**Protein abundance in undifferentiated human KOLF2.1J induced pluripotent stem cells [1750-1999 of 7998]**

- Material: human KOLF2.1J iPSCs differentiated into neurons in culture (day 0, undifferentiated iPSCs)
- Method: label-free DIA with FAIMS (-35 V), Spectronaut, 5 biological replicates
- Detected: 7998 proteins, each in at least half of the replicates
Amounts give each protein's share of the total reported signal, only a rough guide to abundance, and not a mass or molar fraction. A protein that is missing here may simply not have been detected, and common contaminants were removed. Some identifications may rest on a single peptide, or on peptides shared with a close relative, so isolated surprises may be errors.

- TFB1M, Dimethyladenosine transferase 1, mitochondrial; 87 ppm
- RPRD1A, Regulation of nuclear pre-mRNA domain-containing protein 1A; 87 ppm
- EIF1B, Eukaryotic translation initiation factor 1b; 87 ppm
- DOT1L, Histone-lysine N-methyltransferase, H3 lysine-79 specific; 87 ppm
- TELO2, Telomere length regulation protein TEL2 homolog; 87 ppm
- ARF5, ADP-ribosylation factor 5; 87 ppm
- UBR5, E3 ubiquitin-protein ligase UBR5; 87 ppm
- ATP2C1, Calcium-transporting ATPase type 2C member 1; 87 ppm
- VIRMA, Protein virilizer homolog; 87 ppm
- IMPA1, Inositol monophosphatase 1; 87 ppm
- FANCD2, Fanconi anemia group D2 protein; 87 ppm
- PMM2, Phosphomannomutase 2; 87 ppm
- TIMM17B, Mitochondrial import inner membrane translocase subunit Tim17-B; 87 ppm
- SLC25A22, Mitochondrial glutamate carrier 1; 87 ppm
- CIAO1, Probable cytosolic iron-sulfur protein assembly protein CIAO1; 87 ppm
- BABAM2, BRISC and BRCA1-A complex member 2; 87 ppm
- PPP4C, Serine/threonine-protein phosphatase 4 catalytic subunit; 87 ppm
- CYB5R3, NADH-cytochrome b5 reductase 3; 87 ppm
- INTS1, Integrator complex subunit 1; 87 ppm
- DHX57, Putative ATP-dependent RNA helicase DHX57; 87 ppm
- CHD1L, Chromodomain-helicase-DNA-binding protein 1-like; 87 ppm
- RPL28, Large ribosomal subunit protein eL28; 87 ppm
- EIF2B4; 87 ppm
- PDE12, 2',5'-phosphodiesterase 12; 87 ppm
- NAA15, N-alpha-acetyltransferase 15, NatA auxiliary subunit; 87 ppm
- RPL3L, Ribosomal protein uL3-like; 87 ppm
- FDXR, NADPH:adrenodoxin oxidoreductase, mitochondrial; 87 ppm
- PITPNB, Phosphatidylinositol transfer protein beta isoform; 86 ppm
- ELP1, Elongator complex protein 1; 86 ppm
- MRTO4, mRNA turnover protein 4 homolog; 86 ppm
- ITSN1, Intersectin-1; 86 ppm
- WDR44, WD repeat-containing protein 44; 86 ppm
- PGRMC2, Membrane-associated progesterone receptor component 2; 86 ppm
- ARID3A, AT-rich interactive domain-containing protein 3A; 86 ppm
- MIA3, Transport and Golgi organization protein 1 homolog; 86 ppm
- SAP30BP, SAP30-binding protein; 86 ppm
- AP3M1, AP-3 complex subunit mu-1; 86 ppm
- AK3, GTP:AMP phosphotransferase AK3, mitochondrial; 86 ppm
- PINX1, PIN2/TERF1-interacting telomerase inhibitor 1; 86 ppm
- STXBP2, Syntaxin-binding protein 2; 86 ppm
- MYO18A, Unconventional myosin-XVIIIa; 86 ppm
- RBM42, RNA-binding protein 42; 86 ppm
- THUMPD3, tRNA (guanine(6)-N(2))-methyltransferase THUMP3; 86 ppm
- BAX, Apoptosis regulator BAX; 85 ppm
- DNAJC10, DnaJ homolog subfamily C member 10; 85 ppm
- GLOD4, Glyoxalase domain-containing protein 4; 85 ppm
- SLC1A5, Neutral amino acid transporter B(0); 85 ppm
- EIF2B5, Translation initiation factor eIF2B subunit epsilon; 85 ppm
- PRCP, Lysosomal Pro-X carboxypeptidase; 85 ppm
- CHTF18, Chromosome transmission fidelity protein 18 homolog; 85 ppm
- TIAL1, Nucleolysin TIAR; 85 ppm
- CNTNAP2, Contactin-associated protein-like 2; 85 ppm
- DCTN5, Dynactin subunit 5; 85 ppm
- EXOSC9, Exosome complex component RRP45; 84 ppm
- SMARCAD1, SWI/SNF-related matrix-associated actin-dependent regulator of chromatin subfamily A containing DEAD/H box 1; 84 ppm
- SF3B6, Splicing factor 3B subunit 6; 84 ppm
- CDS2, Phosphatidate cytidylyltransferase 2; 84 ppm
- CDC5L, Cell division cycle 5-like protein; 84 ppm
- PTPN23, Tyrosine-protein phosphatase non-receptor type 23; 84 ppm
- PSME2, Proteasome activator complex subunit 2; 84 ppm
- PDLIM1, PDZ and LIM domain protein 1; 84 ppm
- DCTN6, Dynactin subunit 6; 84 ppm
- POLR2C, DNA-directed RNA polymerase II subunit RPB3; 84 ppm
- SUZ12, Polycomb protein SUZ12; 84 ppm
- YARS2, Tyrosine--tRNA ligase, mitochondrial; 84 ppm
- UTP20, Small subunit processome component 20 homolog; 84 ppm
- CRIM1, Cysteine-rich motor neuron 1 protein; 84 ppm
- SELENOI, Ethanolaminephosphotransferase 1; 84 ppm
- PGM3, Phosphoacetylglucosamine mutase; 84 ppm
- NFYB, Nuclear transcription factor Y subunit beta; 83 ppm
- GSK3A, Glycogen synthase kinase-3 alpha; 83 ppm
- BRI3BP, BRI3-binding protein; 83 ppm
- FEN1, Flap endonuclease 1; 83 ppm
- PABPC4, Polyadenylate-binding protein 4; 83 ppm
- BET1, BET1 homolog; 83 ppm
- PUS7, Pseudouridylate synthase 7 homolog; 83 ppm
- PQBP1, Polyglutamine-binding protein 1; 83 ppm
- STXBP5L, Syntaxin-binding protein 5-like; 83 ppm, seen in 4 of 5
- GTF3C5, General transcription factor 3C polypeptide 5; 82 ppm
- SMC4, Structural maintenance of chromosomes protein 4; 82 ppm
- POLA1, DNA polymerase alpha catalytic subunit; 82 ppm
- NUTF2, Nuclear transport factor 2; 82 ppm
- ALG1, Chitobiosyldiphosphodolichol beta-mannosyltransferase; 82 ppm
- SEC24A, Protein transport protein Sec24A; 82 ppm
- IWS1, Protein IWS1 homolog; 82 ppm
- NCAPH, Condensin complex subunit 2; 82 ppm
- HEBP1, Heme-binding protein 1; 82 ppm
- PLIN3, Perilipin-3; 82 ppm
- PDCL3, Phosducin-like protein 3; 82 ppm
- FADS1, Acyl-CoA (8-3)-desaturase; 82 ppm
- ZNF219, Zinc finger protein 219; 82 ppm
- HMOX2, Heme oxygenase 2; 82 ppm
- CYP2S1, Cytochrome P450 2S1; 82 ppm
- DNAJB11, DnaJ homolog subfamily B member 11; 82 ppm
- ANKLE2, Ankyrin repeat and LEM domain-containing protein 2; 82 ppm
- CEP170, Centrosomal protein of 170 kDa; 82 ppm
- MRPL20, Large ribosomal subunit protein bL20m; 81 ppm
- AGO2, Protein argonaute-2; 81 ppm
- PTK2, Focal adhesion kinase 1; 81 ppm
- ACO1, Cytoplasmic aconitate hydratase; 81 ppm
- CLPB, ClpB family mitochondrial disaggregase; 81 ppm
- TRRAP, Transformation/transcription domain-associated protein; 81 ppm
- RSF1, Remodeling and spacing factor 1; 81 ppm
- NCK2, Cytoplasmic protein NCK2; 81 ppm
- DDX49, Probable ATP-dependent RNA helicase DDX49; 81 ppm
- FAM120A, Constitutive coactivator of PPAR-gamma-like protein 1; 81 ppm
- BCR, Breakpoint cluster region protein; 81 ppm
- PPFIA1, PTPRF interacting protein alpha 1; 81 ppm
- SEMA6A, Semaphorin-6A; 81 ppm
- TMCO1, Calcium load-activated calcium channel; 81 ppm
- RIOK1, Serine/threonine-protein kinase RIO1; 81 ppm
- TXNRD2, Thioredoxin reductase 2, mitochondrial; 81 ppm
- PMAIP1, Phorbol-12-myristate-13-acetate-induced protein 1; 81 ppm
- CLPTM1L, Lipid scramblase CLPTM1L; 80 ppm
- POLDIP2, Polymerase delta-interacting protein 2; 80 ppm
- GNAS, Guanine nucleotide-binding protein G(s) subunit alpha isoforms short; 80 ppm
- CHAMP1, Chromosome alignment-maintaining phosphoprotein 1; 80 ppm
- KMT2A, Lysine methyltransferase 2A; 80 ppm
- TRMT112, Multifunctional methyltransferase subunit TRM112-like protein; 80 ppm
- BDH2, Dehydrogenase/reductase SDR family member 6; 80 ppm
- NIF3L1, NIF3-like protein 1; 80 ppm
- POFUT1, GDP-fucose protein O-fucosyltransferase 1; 80 ppm
- EPHA1, Ephrin type-A receptor 1; 80 ppm
- GNL2, Nucleolar GTP-binding protein 2; 80 ppm
- S100A13, Protein S100-A13; 80 ppm
- FLT1, Vascular endothelial growth factor receptor 1; 80 ppm
- PRDX4, Peroxiredoxin-4; 80 ppm
- MRPL32, Large ribosomal subunit protein bL32m; 79 ppm
- COPZ1, Coatomer subunit zeta-1; 79 ppm
- ACOT9, Acyl-coenzyme A thioesterase 9, mitochondrial; 79 ppm
- CUTA, Protein CutA; 79 ppm
- PCYOX1, Prenylcysteine oxidase 1; 79 ppm
- COPS6, COP9 signalosome complex subunit 6; 79 ppm
- SFRP2, Secreted frizzled-related protein 2; 79 ppm
- HIKESHI, Protein Hikeshi; 79 ppm
- IVD, Isovaleryl-CoA dehydrogenase, mitochondrial; 79 ppm
- ANKRD17, Ankyrin repeat domain-containing protein 17; 79 ppm
- TBC1D4, TBC1 domain family member 4; 79 ppm
- LMAN2, Vesicular integral-membrane protein VIP36; 79 ppm
- ZMYM3, Zinc finger MYM-type protein 3; 79 ppm
- ECI2, Enoyl-CoA delta isomerase 2; 79 ppm
- UQCRB, Cytochrome b-c1 complex subunit 7; 79 ppm
- ATG3, Ubiquitin-like-conjugating enzyme ATG3; 79 ppm
- SMC1A, Structural maintenance of chromosomes protein 1A; 79 ppm
- STX3, Syntaxin-3; 79 ppm
- GATAD2B, Transcriptional repressor p66-beta; 79 ppm
- MRPL21, Large ribosomal subunit protein bL21m; 78 ppm
- CWC15, Spliceosome-associated protein CWC15 homolog; 78 ppm
- CD2BP2, CD2 antigen cytoplasmic tail-binding protein 2; 78 ppm
- TCF3; 78 ppm
- TPMT, Thiopurine S-methyltransferase; 78 ppm
- SUN1, SUN domain-containing protein 1; 78 ppm
- NDUFA10, NADH dehydrogenase [ubiquinone] 1 alpha subcomplex subunit 10, mitochondrial; 78 ppm
- SLC5A6, Sodium-dependent multivitamin transporter; 78 ppm
- PITRM1, Presequence protease, mitochondrial; 78 ppm
- ZNF512, Zinc finger protein 512; 78 ppm
- USP24, Ubiquitin carboxyl-terminal hydrolase 24; 78 ppm
- GOLGA7, Golgin subfamily A member 7; 78 ppm
- ELP3, Elongator complex protein 3; 78 ppm
- NME1, Nucleoside diphosphate kinase A; 78 ppm
- GMDS, GDP-mannose 4,6 dehydratase; 78 ppm
- C9orf78, Splicing factor C9orf78; 78 ppm
- ACBD6, Acyl-CoA-binding domain-containing protein 6; 78 ppm
- MPDU1, Mannose-P-dolichol utilization defect 1 protein; 78 ppm
- ZC3HC1, Zinc finger C3HC-type protein 1; 78 ppm
- YY1, Transcriptional repressor protein YY1; 78 ppm
- GAPVD1, GTPase-activating protein and VPS9 domain-containing protein 1; 78 ppm
- TACC3, Transforming acidic coiled-coil-containing protein 3; 78 ppm
- QTRT1, Queuine tRNA-ribosyltransferase catalytic subunit 1; 77 ppm
- GTF3C4, General transcription factor 3C polypeptide 4; 77 ppm
- TXLNG, Gamma-taxilin; 77 ppm
- IPO11, Importin-11; 77 ppm
- WIZ, WIZ zinc finger; 77 ppm
- RMDN3, Regulator of microtubule dynamics protein 3; 77 ppm
- UNG, Uracil-DNA glycosylase; 77 ppm
- ZFPL1, Zinc finger protein-like 1; 77 ppm
- VIPAS39, Spermatogenesis-defective protein 39 homolog; 77 ppm
- WDFY1, WD repeat and FYVE domain-containing protein 1; 77 ppm
- NOC2L, Nucleolar complex protein 2 homolog; 77 ppm
- SMARCE1, SWI/SNF-related matrix-associated actin-dependent regulator of chromatin subfamily E member 1; 77 ppm
- CBX2, Chromobox protein homolog 2; 77 ppm
- PPIG, Peptidyl-prolyl cis-trans isomerase G; 77 ppm
- PXN, Paxillin; 77 ppm
- WRAP53, Telomerase Cajal body protein 1; 77 ppm
- FGD4, FYVE, RhoGEF and PH domain containing 4; 77 ppm
- CWC22, Pre-mRNA-splicing factor CWC22 homolog; 77 ppm
- GGCX, Vitamin K-dependent gamma-carboxylase; 76 ppm
- XRCC1, DNA repair protein XRCC1; 76 ppm
- PSMG1, Proteasome assembly chaperone 1; 76 ppm
- P3H1, Prolyl 3-hydroxylase 1; 76 ppm
- CHCHD1, Small ribosomal subunit protein mS37; 76 ppm
- TIMM23/TIMM23B, Mitochondrial import inner membrane translocase subunit Tim23; 76 ppm
- MRPL55, Large ribosomal subunit protein mL55; 76 ppm
- CTDP1, RNA polymerase II subunit A C-terminal domain phosphatase; 76 ppm
- RNPEP, Aminopeptidase B; 76 ppm
- TICAM2, TIR domain-containing adapter molecule 2; 76 ppm, seen in 4 of 5
- TRIP10, Thyroid hormone receptor interactor 10; 76 ppm
- NHERF1, Na(+)/H(+) exchange regulatory cofactor NHE-RF1; 76 ppm
- KIF4A, Chromosome-associated kinesin KIF4A; 76 ppm
- ANXA7, Annexin A7; 76 ppm
- GLDC, Glycine dehydrogenase (decarboxylating), mitochondrial; 76 ppm
- PLOD1, Procollagen-lysine,2-oxoglutarate 5-dioxygenase 1; 76 ppm
- SIRT1, NAD-dependent protein deacetylase sirtuin-1; 76 ppm
- PC, Pyruvate carboxylase, mitochondrial; 76 ppm
- LSG1, Large subunit GTPase 1 homolog; 76 ppm
- NIFK, MKI67 FHA domain-interacting nucleolar phosphoprotein; 76 ppm
- EIF2AK2, Interferon-induced, double-stranded RNA-activated protein kinase; 75 ppm
- TTYH3, Protein tweety homolog 3; 75 ppm
- BZW2, eIF5-mimic protein 1; 75 ppm
- GNE, Bifunctional UDP-N-acetylglucosamine 2-epimerase/N-acetylmannosamine kinase; 75 ppm
- NAT14, Probable N-acetyltransferase 14; 75 ppm
- PHIP, PH-interacting protein; 75 ppm
- KPNA1, Importin subunit alpha-5; 75 ppm
- PSAP, Prosaposin; 75 ppm
- AKAP1, A-kinase anchor protein 1, mitochondrial; 75 ppm
- MAN2A1, Alpha-mannosidase 2; 75 ppm
- LRRC8A, Volume-regulated anion channel subunit LRRC8A; 75 ppm
- DCTN4, Dynactin subunit 4; 75 ppm
- CDK7, Cyclin-dependent kinase 7; 75 ppm
- MRPL14, Large ribosomal subunit protein uL14m; 75 ppm
- POLR2E, DNA-directed RNA polymerases I, II, and III subunit RPABC1; 75 ppm
- REEP5, Receptor expression-enhancing protein 5; 75 ppm
- DERL1, Derlin-1; 75 ppm
- SUPT4H1, Transcription elongation factor SPT4; 75 ppm
- SNX27, Sorting nexin-27; 75 ppm
- WDHD1, WD repeat and HMG-box DNA-binding protein 1; 75 ppm
- DCAF13, DDB1- and CUL4-associated factor 13; 75 ppm
- SENP3, Sentrin-specific protease 3; 74 ppm
- CDK4, Cyclin-dependent kinase 4; 74 ppm
- RPS6KA1, Ribosomal protein S6 kinase alpha-1; 74 ppm
- SRRM1, Serine/arginine repetitive matrix protein 1; 74 ppm
- FLVCR1, Choline/ethanolamine transporter FLVCR1; 74 ppm
- POLR1C, DNA-directed RNA polymerases I and III subunit RPAC1; 74 ppm
- PDK3, [Pyruvate dehydrogenase (acetyl-transferring)] kinase isozyme 3, mitochondrial; 74 ppm
- CNP, 2',3'-cyclic-nucleotide 3'-phosphodiesterase; 74 ppm
- CBFB, Core-binding factor subunit beta; 74 ppm
- PPP1R10, Serine/threonine-protein phosphatase 1 regulatory subunit 10; 74 ppm
- ARK2N, Protein ARK2N; 74 ppm
- DLGAP5, Disks large-associated protein 5; 74 ppm
- ACTR5, Actin-related protein 5; 74 ppm
- PIP4K2B, Phosphatidylinositol 5-phosphate 4-kinase type-2 beta; 74 ppm
- SPTLC2, Serine palmitoyltransferase 2; 74 ppm
- DIS3, Exosome complex exonuclease RRP44; 74 ppm
- FBXO7, F-box only protein 7; 74 ppm
- ASCC3, Activating signal cointegrator 1 complex subunit 3; 74 ppm
- LANCL1, Glutathione S-transferase LANCL1; 74 ppm
- PNKP, Bifunctional polynucleotide phosphatase/kinase; 74 ppm
- ENAH, Protein enabled homolog; 74 ppm
- RIDA, 2-iminobutanoate/2-iminopropanoate deaminase; 74 ppm
- EMC7, Endoplasmic reticulum membrane protein complex subunit 7; 74 ppm